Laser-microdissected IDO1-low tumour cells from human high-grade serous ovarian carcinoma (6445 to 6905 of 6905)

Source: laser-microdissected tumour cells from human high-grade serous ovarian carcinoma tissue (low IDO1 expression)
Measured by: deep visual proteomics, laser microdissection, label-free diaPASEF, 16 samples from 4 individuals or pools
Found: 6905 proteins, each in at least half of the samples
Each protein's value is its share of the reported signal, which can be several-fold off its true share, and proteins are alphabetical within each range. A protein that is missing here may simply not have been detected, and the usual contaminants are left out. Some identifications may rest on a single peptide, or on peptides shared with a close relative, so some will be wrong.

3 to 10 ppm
gene_name,description
ACTR5,Actin-related protein 5
ACVR1B,Activin receptor type-1B
ADAM9,Disintegrin and metalloproteinase domain-containing protein 9
AFG1L,AFG1-like ATPase
AFMID,Kynurenine formamidase
AGMAT,"Guanidino acid hydrolase, mitochondrial"
AGR3,Anterior gradient protein 3
ALOXE3,Hydroperoxide isomerase ALOXE3
AMMECR1,Nuclear protein AMMECR1
ANKRD52,Serine/threonine-protein phosphatase 6 regulatory ankyrin repeat subunit C
ANKRD54,Ankyrin repeat domain-containing protein 54
AP1S3,AP-1 complex subunit sigma-3
AP5M1,AP-5 complex subunit mu-1
APAF1,Apoptotic protease-activating factor 1
APOL5,Apolipoprotein L5
ARAP3,"Arf-GAP with Rho-GAP domain, ANK repeat and PH domain-containing protein 3"
ASB6,Ankyrin repeat and SOCS box protein 6
ATF7,Cyclic AMP-dependent transcription factor ATF-7
ATP13A2,Polyamine-transporting ATPase 13A2
ATP6V0A2,V-type proton ATPase 116 kDa subunit a 2
AVEN,Cell death regulator Aven
B3GNT2,"N-acetyllactosaminide beta-1,3-N-acetylglucosaminyltransferase 2"
BANP,Protein BANP
BCL6,B-cell lymphoma 6 protein
BLOC1S2,Biogenesis of lysosome-related organelles complex 1 subunit 2
BLOC1S6,Biogenesis of lysosome-related organelles complex 1 subunit 6
BNIP2,BCL2/adenovirus E1B 19 kDa protein-interacting protein 2
BTN3A2,Butyrophilin subfamily 3 member A2
C1GALT1C1,C1GALT1-specific chaperone 1
C1orf50,Uncharacterized protein C1orf50
C3orf38,Uncharacterized protein C3orf38
C6orf132,Uncharacterized protein C6orf132
C8orf33,UPF0488 protein C8orf33
CA12,Carbonic anhydrase 12
CABIN1,Calcineurin-binding protein cabin-1
CADM3,Cell adhesion molecule 3
CAMP,Cathelicidin antimicrobial peptide
CCNDBP1,Cyclin-D1-binding protein 1
CCPG1,Cell cycle progression protein 1
CDC26,Anaphase-promoting complex subunit CDC26
CDC37L1,Hsp90 co-chaperone Cdc37-like 1
CDC45,Cell division control protein 45 homolog
CDK10,Cyclin-dependent kinase 10
CDK2AP1,Cyclin-dependent kinase 2-associated protein 1
CDK5RAP2,CDK5 regulatory subunit-associated protein 2
CDKN2C,Cyclin-dependent kinase 4 inhibitor C
CDS1,Phosphatidate cytidylyltransferase 1
CETN3,Centrin-3
CFHR2/CFHR1,Complement factor H-related protein 2
CGAS,Cyclic GMP-AMP synthase
CGREF1,Cell growth regulator with EF hand domain protein 1
CHAC2,Glutathione-specific gamma-glutamylcyclotransferase 2
CILP,Cartilage intermediate layer protein 1
CKMT2,"Creatine kinase S-type, mitochondrial"
CNOT8,CCR4-NOT transcription complex subunit 8
COL7A1,Collagen alpha-1(VII) chain
COL9A2,Collagen alpha-2(IX) chain
COQ10B,"Coenzyme Q-binding protein COQ10 homolog B, mitochondrial"
COX18,"Cytochrome c oxidase assembly protein COX18, mitochondrial"
CPN2,Carboxypeptidase N subunit 2
CPTP,Ceramide-1-phosphate transfer protein
CRELD2,Protein disulfide isomerase CRELD2
CRPPA,D-ribitol-5-phosphate cytidylyltransferase
CSF1,Macrophage colony-stimulating factor 1
CSGALNACT2,Chondroitin sulfate N-acetylgalactosaminyltransferase 2
CXCR4,C-X-C chemokine receptor type 4
CYB561D2,Transmembrane reductase CYB561D2
DAXX,Death domain-associated protein 6
DCAF10,DDB1- and CUL4-associated factor 10
DCTN6,Dynactin subunit 6
DGCR2,Integral membrane protein DGCR2/IDD
DGKA,Diacylglycerol kinase alpha
DGKZ,Diacylglycerol kinase zeta
DHX58,ATP-dependent RNA helicase DHX58
DNAJA4,DnaJ homolog subfamily A member 4
DPH6,Diphthine--ammonia ligase
DST,Dystonin
EEPD1,Endonuclease/exonuclease/phosphatase family domain-containing protein 1
EFR3A,Protein EFR3 homolog A
EIF4EBP1,Eukaryotic translation initiation factor 4E-binding protein 1
ELOVL1,Very long chain fatty acid elongase 1
EMILIN1,EMILIN-1
EML1,Echinoderm microtubule-associated protein-like 1
EMX2,Homeobox protein EMX2
ENPP5,Ectonucleotide pyrophosphatase/phosphodiesterase family member 5
EPHA1,Ephrin type-A receptor 1
EPSTI1,Epithelial-stromal interaction protein 1
ERBB4,Receptor tyrosine-protein kinase erbB-4
ERCC5,DNA excision repair protein ERCC-5
EYA2,Protein phosphatase EYA2
FADS2,Acyl-CoA 6-desaturase
FAM89B,Leucine repeat adapter protein 25
FANCA,Fanconi anemia group A protein
FAT2,Protocadherin Fat 2
FBXL15,F-box/LRR-repeat protein 15
FBXO21,F-box only protein 21
FBXW2,F-box/WD repeat-containing protein 2
FCGBP,IgGFc-binding protein
FGFR1OP2,FGFR1 oncogene partner 2
FIG4,Polyphosphoinositide phosphatase
GGACT,Gamma-glutamylaminecyclotransferase
GGT3P/GGT1/GGT2P,Putative glutathione hydrolase 3 proenzyme
GINS1,DNA replication complex GINS protein PSF1
GNAO1,Guanine nucleotide-binding protein G(o) subunit alpha
GOSR2,Golgi SNAP receptor complex member 2
GPN3,GPN-loop GTPase 3
GPR39,G-protein coupled receptor 39
GPT,Alanine aminotransferase 1
GSE1,Genetic suppressor element 1
GYG2,Glycogenin-2
HDAC4,Histone deacetylase 4
HERC1,Probable E3 ubiquitin-protein ligase HERC1
HJURP,Holliday junction recognition protein
HLA-DOB,"HLA class II histocompatibility antigen, DO beta chain"
HMGXB4,HMG domain-containing protein 4
ID4,DNA-binding protein inhibitor ID-4
IDO1,"Indoleamine 2,3-dioxygenase 1"
IFRD2,Interferon-related developmental regulator 2
IFT80,Intraflagellar transport protein 80 homolog
IGLV3-25/IGLV3-27,Immunoglobulin lambda variable 3-25
IL37,Interleukin-37
ING1,Inhibitor of growth protein 1
IRS1,Insulin receptor substrate 1
ITSN2,Intersectin-2
JADE2,E3 ubiquitin-protein ligase Jade-2
JADE3,Protein Jade-3
JMJD7,Bifunctional peptidase and (3S)-lysyl hydroxylase JMJD7
KDM6A,Lysine-specific demethylase 6A
KLC3,Kinesin light chain 3
KPTN,KICSTOR complex protein kaptin
LAMA4,Laminin subunit alpha-4
LGR6,Leucine-rich repeat-containing G-protein coupled receptor 6
LIMCH1,LIM and calponin homology domains-containing protein 1
LMBRD2,G-protein coupled receptor-associated protein LMBRD2
LPA,Apolipoprotein(a)
LPXN,Leupaxin
LRRC14,Leucine-rich repeat-containing protein 14
LTBP2,Latent-transforming growth factor beta-binding protein 2
MAGED4,Melanoma-associated antigen D4
MAP3K7,Mitogen-activated protein kinase kinase kinase 7
MAPK8,Mitogen-activated protein kinase 8
MAPKAP1,Target of rapamycin complex 2 subunit MAPKAP1
MCRIP2,MAPK regulated corepressor interacting protein 2
MCUB,"Calcium uniporter regulatory subunit MCUb, mitochondrial"
MED6,Mediator of RNA polymerase II transcription subunit 6
METTL15,12S rRNA N(4)-cytidine methyltransferase METTL15
METTL17,"Ribosome assembly protein METTL17, mitochondrial"
MEX3A,RNA-binding protein MEX3A
MEX3D,RNA-binding protein MEX3D
MICOS10,MICOS complex subunit MIC10
MINDY1,Ubiquitin carboxyl-terminal hydrolase MINDY-1
MLKL,Mixed lineage kinase domain-like protein
MMP9,Matrix metalloproteinase-9
MRC2,C-type mannose receptor 2
MRPS21,Small ribosomal subunit protein bS21m
MSL1,Male-specific lethal 1 homolog
MXRA5,Matrix-remodeling-associated protein 5
NARF,Nuclear prelamin A recognition factor
NBEAL2,Neurobeachin-like protein 2
NCS1,Neuronal calcium sensor 1
NDUFAF6,"NADH dehydrogenase (ubiquinone) complex I, assembly factor 6"
NEU2,Sialidase-2
NFATC1,"Nuclear factor of activated T-cells, cytoplasmic 1"
NFATC2,"Nuclear factor of activated T-cells, cytoplasmic 2"
NFKBIL1,NF-kappa-B inhibitor-like protein 1
NFXL1,NF-X1-type zinc finger protein NFXL1
NPL,N-acetylneuraminate lyase
NPR2,Atrial natriuretic peptide receptor 2
NR2F2,COUP transcription factor 2
NSD3,Histone-lysine N-methyltransferase NSD3
NSMCE1,Non-structural maintenance of chromosomes element 1 homolog
NUDT15,Nucleotide triphosphate diphosphatase NUDT15
NUDT18,8-oxo-dGDP phosphatase NUDT18
OGFOD2,2-oxoglutarate and iron-dependent oxygenase domain-containing protein 2
ORMDL1,ORM1-like protein 1
P3H4,Endoplasmic reticulum protein SC65
PABIR1,PPP2R1A-PPP2R2A-interacting phosphatase regulator 1
PALM2AKAP2,PALM2-AKAP2 fusion protein
PATZ1,"POZ-, AT hook-, and zinc finger-containing protein 1"
PDRG1,p53 and DNA damage-regulated protein 1
PEX10,Peroxisome biogenesis factor 10
PIGBOS1,Protein PIGBOS1
PIK3CD,"Phosphatidylinositol 4,5-bisphosphate 3-kinase catalytic subunit delta isoform"
PIP4K2B,Phosphatidylinositol 5-phosphate 4-kinase type-2 beta
PLCB4,"1-phosphatidylinositol 4,5-bisphosphate phosphodiesterase beta-4"
PMM1,Phosphomannomutase 1
POLI,DNA polymerase iota
PPM1F,Protein phosphatase 1F
PPP1R3D,Protein phosphatase 1 regulatory subunit 3D
PPP2R1B,Serine/threonine-protein phosphatase 2A 65 kDa regulatory subunit A beta isoform
PPP3CB,Serine/threonine-protein phosphatase 2B catalytic subunit beta isoform
PRH1,Salivary acidic proline-rich phosphoprotein 1/2
PRKCQ,Protein kinase C theta type
PROCR,Endothelial protein C receptor
PSRC1,Proline/serine-rich coiled-coil protein 1
PUS3,tRNA pseudouridine(38/39) synthase
QSER1,Glutamine and serine-rich protein 1
RAB28,Ras-related protein Rab-28
RAF1,RAF proto-oncogene serine/threonine-protein kinase
RASSF7,Ras association domain-containing protein 7
RFK,Riboflavin kinase
RGP1,RAB6A-GEF complex partner protein 2
RPAP2,Putative RNA polymerase II subunit B1 CTD phosphatase RPAP2
RSAD2,S-adenosylmethionine-dependent nucleotide dehydratase RSAD2
RTP4,Receptor-transporting protein 4
RUFY3,Protein RUFY3
SAA1,Serum amyloid A-1 protein
SASH3,SAM and SH3 domain-containing protein 3
SCRN3,Secernin-3
SCYL3,Protein-associating with the carboxyl-terminal domain of ezrin
SDC1,Syndecan-1
SDCCAG8,Serologically defined colon cancer antigen 8
SEC11C,Signal peptidase complex catalytic subunit SEC11C
SEMA4C,Semaphorin-4C
SGK3,Serine/threonine-protein kinase Sgk3
SH2B1,SH2B adapter protein 1
SIRPA/SIRPB1,Tyrosine-protein phosphatase non-receptor type substrate 1
SIRT2,NAD-dependent protein deacetylase sirtuin-2
SLC1A3,Excitatory amino acid transporter 1
SLC2A14,"Solute carrier family 2, facilitated glucose transporter member 14"
SLC35C2,Solute carrier family 35 member C2
SLC35E2B,Solute carrier family 35 member E2B
SLC44A4,Choline transporter-like protein 4
SLC4A7,Sodium bicarbonate cotransporter 3
SMIM1,Small integral membrane protein 1
SMPD1,Sphingomyelin phosphodiesterase
SMPD2,Sphingomyelin phosphodiesterase 2
SOWAHC,Ankyrin repeat domain-containing protein SOWAHC
SP1,Transcription factor Sp1
SPATA31C1,Spermatogenesis-associated protein 31C1
SPATA33,Spermatogenesis-associated protein 33
SPRY1,Protein sprouty homolog 1
SQLE,Squalene monooxygenase
STEAP1,STEAP1 protein
STK17B,Serine/threonine-protein kinase 17B
STK39,STE20/SPS1-related proline-alanine-rich protein kinase
SUSD6,Sushi domain-containing protein 6
SZRD1,SUZ RNA-binding domain-containing
TACC2,Transforming acidic coiled-coil-containing protein 2
TBC1D20,TBC1 domain family member 20
TCF12,Transcription factor 12
TENT4B,Terminal nucleotidyltransferase 4B
TFAP4,Transcription factor AP-4
TFPT,TCF3 fusion partner
THEM4,Acyl-coenzyme A thioesterase THEM4
TMEM138,Transmembrane protein 138
TMEM51,Transmembrane protein 51
TRANK1,TPR and ankyrin repeat-containing protein 1
TRAPPC10,Trafficking protein particle complex subunit 10
TRIM14,Tripartite motif-containing protein 14
TROAP,Tastin
TTC5,Tetratricopeptide repeat protein 5
TTI2,TELO2-interacting protein 2
TXNDC11,Thioredoxin domain-containing protein 11
UBL7,Ubiquitin-like protein 7
UBN2,Ubinuclein-2
UNC13B,Protein unc-13 homolog B
VAMP4,Vesicle-associated membrane protein 4
VAV1,Proto-oncogene vav
VCAM1,Vascular cell adhesion protein 1
WAS,Actin nucleation-promoting factor WAS
WDR59,GATOR2 complex protein WDR59
WDR73,Integrator complex assembly factor WDR73
YBEY,Endoribonuclease YbeY
YJU2B,Probable splicing factor YJU2B
YOD1,Ubiquitin thioesterase OTU1
ZC3H7B,Zinc finger CCCH domain-containing protein 7B
ZFAND1,AN1-type zinc finger protein 1
ZFP64,Zinc finger protein 64
ZKSCAN8,Zinc finger protein with KRAB and SCAN domains 8
ZNF574,Zinc finger protein 574
ZNF622,Cytoplasmic 60S subunit biogenesis factor ZNF622
ZSCAN26,Zinc finger and SCAN domain-containing protein 26

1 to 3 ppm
gene,protein_name
A0A1B0GUL7,
ABHD4,(Lyso)-N-acylphosphatidylethanolamine lipase
ACBD7,Acyl-CoA-binding domain-containing protein 7
ADARB1,Double-stranded RNA-specific editase 1
AKR1C2,Aldo-keto reductase family 1 member C2
APBB1IP,Amyloid beta A4 precursor protein-binding family B member 1-interacting protein
ARFGEF3,Brefeldin A-inhibited guanine nucleotide-exchange protein 3
ASAP1,"Arf-GAP with SH3 domain, ANK repeat and PH domain-containing protein 1"
ATF2,Cyclic AMP-dependent transcription factor ATF-2
ATG101,Autophagy-related protein 101
ATG2B,Autophagy-related protein 2 homolog B
ATP11A,Phospholipid-transporting ATPase IH
BAG4,BAG family molecular chaperone regulator 4
BCAR3,Breast cancer anti-estrogen resistance protein 3
BCL2,Apoptosis regulator Bcl-2
BCL2L14,Apoptosis facilitator Bcl-2-like protein 14
BEGAIN,Brain-enriched guanylate kinase-associated protein
BMPR1A,Bone morphogenetic protein receptor type-1A
C7,Complement component C7
CAMSAP1,Calmodulin-regulated spectrin-associated protein 1
CAPN13,Calpain-13
CASZ1,Zinc finger protein castor homolog 1
CCDC126,Coiled-coil domain-containing protein 126
CCDC61,Centrosomal protein CCDC61
CEP135,Centrosomal protein of 135 kDa
CIC,Protein capicua homolog
CINP,Cyclin-dependent kinase 2-interacting protein
CLCN5,H(+)/Cl(-) exchange transporter 5
CLIP2,CAP-Gly domain-containing linker protein 2
COL15A1,Collagen alpha-1(XV) chain
CPE,Carboxypeptidase E
CREG1,Protein CREG1
CROT,Peroxisomal carnitine O-octanoyltransferase
CSNK1G3,Casein kinase I isoform gamma-3
CSPG4,Chondroitin sulfate proteoglycan 4
DAB2,Disabled homolog 2
DCUN1D3,DCN1-like protein 3
DGKQ,Diacylglycerol kinase theta
DOCK2,Dedicator of cytokinesis protein 2
DYM,Dymeclin
ERCC1,DNA excision repair protein ERCC-1
ESPL1,Separin
ESRRA,Steroid hormone receptor ERR1
FBLN2,Fibulin-2
FHOD1,FH1/FH2 domain-containing protein 1
FRA10AC1,Protein FRA10AC1
FRG1,Protein FRG1
GAL3ST2,Galactose-3-O-sulfotransferase 2
GLDC,"Glycine dehydrogenase (decarboxylating), mitochondrial"
GLT8D1,Glycosyltransferase 8 domain-containing protein 1
GNB4,Guanine nucleotide-binding protein subunit beta-4
GPSM1,G-protein-signaling modulator 1
GPX3,Glutathione peroxidase 3
GRAMD1A,Protein Aster-A
GTF2E2,Transcription initiation factor IIE subunit beta
GUCY1B1,Guanylate cyclase soluble subunit beta-1
HACD4,Very-long-chain (3R)-3-hydroxyacyl-CoA dehydratase 4
HAUS2,HAUS augmin-like complex subunit 2
HEATR6,HEAT repeat-containing protein 6
HPDL,4-hydroxyphenylpyruvate dioxygenase-like protein
HSD3B7,3 beta-hydroxysteroid dehydrogenase type 7
IFNGR1,Interferon gamma receptor 1
IFT46,Intraflagellar transport protein 46 homolog
IFT81,Intraflagellar transport protein 81 homolog
IGKV1-6/IGKV1-12/IGKV1-39/…,Immunoglobulin kappa variable 1-6
IGKV2D-24/IGKV2-24,Probable non-functional immunoglobulin kappa variable 2D-24
INPP4B,Inositol polyphosphate 4-phosphatase type II
INTS15,Integrator complex subunit 15
IQCB1,IQ calmodulin-binding motif-containing protein 1
ITGA7,Integrin alpha-7
IVL,Involucrin
JUN,Transcription factor Jun
KCTD21,BTB/POZ domain-containing protein KCTD21
KDM5B,Lysine-specific demethylase 5B
KHDC4,KH homology domain-containing protein 4
KLHDC10,Kelch domain-containing protein 10
KLK11,Kallikrein-11
KREMEN2,Kremen protein 2
KYNU,Kynureninase
LAIR1,Leukocyte-associated immunoglobulin-like receptor 1
LAMA1,Laminin subunit alpha-1
LAMP3,Lysosome-associated membrane glycoprotein 3
LDLRAP1,Low density lipoprotein receptor adapter protein 1
LIME1,Lck interacting transmembrane adaptor 1
LIN54,Protein lin-54 homolog
LMO4,LIM domain transcription factor LMO4
LRRC25,Leucine-rich repeat-containing protein 25
LRRC8E,Volume-regulated anion channel subunit LRRC8E
LRRTM1,Leucine-rich repeat transmembrane neuronal protein 1
MAP1LC3B2/MAP1LC3B,Microtubule-associated protein 1 light chain 3 beta 2
MAP2K5,Dual specificity mitogen-activated protein kinase kinase 5
MAP3K1,Mitogen-activated protein kinase kinase kinase 1
MAST4,Microtubule-associated serine/threonine-protein kinase 4
MED22,Mediator of RNA polymerase II transcription subunit 22
MGAT4B,"Alpha-1,3-mannosyl-glycoprotein 4-beta-N-acetylglucosaminyltransferase B"
MKNK1,MAP kinase-interacting serine/threonine-protein kinase 1
MMRN1,Multimerin-1
MMS22L,Protein MMS22-like
MPIG6B,Megakaryocyte and platelet inhibitory receptor G6b
MTNAP1,Mitochondrial nucleoid-associated protein 1
MTRR,Methionine synthase reductase
MYO5A,Unconventional myosin-Va
NAA80,N-alpha-acetyltransferase 80
NECTIN3,Nectin-3
NOS1AP,Carboxyl-terminal PDZ ligand of neuronal nitric oxide synthase protein
NOXA1,NADPH oxidase activator 1
NPHP1,Nephrocystin-1
NSMCE2,E3 SUMO-protein ligase NSE2
NSUN3,"tRNA (cytosine(34)-C(5))-methyltransferase, mitochondrial"
NTAQ1,Protein N-terminal glutamine amidohydrolase
NUDT6,Nucleoside diphosphate-linked moiety X motif 6
PARD3B,Partitioning defective 3 homolog B
PARVB,Beta-parvin
PIF1,ATP-dependent DNA helicase PIF1
PIP4P2,"Type 2 phosphatidylinositol 4,5-bisphosphate 4-phosphatase"
PLD1,Phospholipase D1
PLEK,Pleckstrin
PPP1R11,E3 ubiquitin-protein ligase PPP1R11
PPT2,Lysosomal thioesterase PPT2
PPTC7,Protein phosphatase PTC7 homolog
PRPF40B,Pre-mRNA-processing factor 40 homolog B
PRR12,Proline-rich protein 12
PUSL1,tRNA pseudouridine synthase-like 1
PXK,PX domain-containing protein kinase-like protein
R3HDM1,R3H domain-containing protein 1
RAB11FIP5,Rab11 family-interacting protein 5
RALGAPA1,Ral GTPase-activating protein subunit alpha-1
RALGPS2,Ras-specific guanine nucleotide-releasing factor RalGPS2
RASSF8,Ras association domain-containing protein 8
RBBP8NL,RBBP8 N-terminal-like protein
RBSN,Rabenosyn-5
RGS12,Regulator of G-protein signaling 12
RILP,Rab-interacting lysosomal protein
RUNX1,Runt-related transcription factor 1
SARG,Specifically androgen-regulated gene protein
SINHCAF,SIN3-HDAC complex-associated factor
SLC18B1,MFS-type transporter SLC18B1
SLC38A2,Sodium-coupled neutral amino acid symporter 2
SLC5A6,Sodium-dependent multivitamin transporter
SLC7A1,High affinity cationic amino acid transporter 1
SLC8A1,Sodium/calcium exchanger 1
SMARCAD1,SWI/SNF-related matrix-associated actin-dependent regulator of chromatin subfamily A containing DEAD/H box 1
SMDT1,"Essential MCU regulator, mitochondrial"
SMIM11,Small integral membrane protein 11
SOX13,Transcription factor SOX-13
SRGAP1,SLIT-ROBO Rho GTPase-activating protein 1
SSNA1,Microtubule nucleation factor SSNA1
STEAP1B,STEAP family member 1B
SYNE3,Nesprin-3
SYT11,Synaptotagmin-11
TDRKH,Tudor and KH domain-containing protein
TEX261,Protein TEX261
THOC7,THO complex subunit 7
TMEM131,Transmembrane protein 131
TNK1,Non-receptor tyrosine-protein kinase TNK1
TPRN,Taperin
TPSB2/TPSAB1/TPSD1,Tryptase beta-2
TRIM2,Tripartite motif-containing protein 2
TRPV4,Transient receptor potential cation channel subfamily V member 4
TSC1,Hamartin
TTC21B,Tetratricopeptide repeat protein 21B
TTC33,Tetratricopeptide repeat protein 33
TTL,Tubulin--tyrosine ligase
TUBA8,Tubulin alpha-8 chain
TYROBP,TYRO protein tyrosine kinase-binding protein
UBASH3B,Ubiquitin-associated and SH3 domain-containing protein B
URGCP,Up-regulator of cell proliferation
USP16,Ubiquitin carboxyl-terminal hydrolase 16
WDR83,WD repeat domain-containing protein 83
YIPF5,Protein YIPF5
ZBTB40,Zinc finger and BTB domain-containing protein 40
ZDHHC12,Palmitoyltransferase ZDHHC12
ZDHHC21,Palmitoyltransferase ZDHHC21
ZNF121,Zinc finger protein 121
ZNF316,Zinc finger protein 316
ZNF451,E3 SUMO-protein ligase ZNF451
ZNF652,Zinc finger protein 652
ZSCAN31,Zinc finger and SCAN domain-containing protein 31

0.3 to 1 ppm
gene_name,protein_name
AP4S1,AP-4 complex subunit sigma-1
APOM,Apolipoprotein M
C2orf69,Mitochondrial protein C2orf69
CDC7,Cell division cycle 7-related protein kinase
GPR180,Integral membrane protein GPR180
IFRD1,Interferon-related developmental regulator 1
PLCB1,"1-phosphatidylinositol 4,5-bisphosphate phosphodiesterase beta-1"
TAB3,TGF-beta-activated kinase 1 and MAP3K7-binding protein 3
TUSC1,Tumor suppressor candidate gene 1 protein
YIPF1,Protein YIPF1